Respiratory nitrate reductase 2 gamma chain (narV) in Escherichia coli

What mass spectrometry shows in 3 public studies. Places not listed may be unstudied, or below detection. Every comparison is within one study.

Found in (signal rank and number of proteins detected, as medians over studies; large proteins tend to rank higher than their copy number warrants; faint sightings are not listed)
  cultured cells; rank 1300 of 2200 (1 study)
  biofilm; rank 1500 of 2500 (1 study)

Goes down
  5x rnpA49 amplification vs rnpA49 parent, both at 40 C, in Escherichia coli K-12 MG1655 cultures: 3.7x (n=2)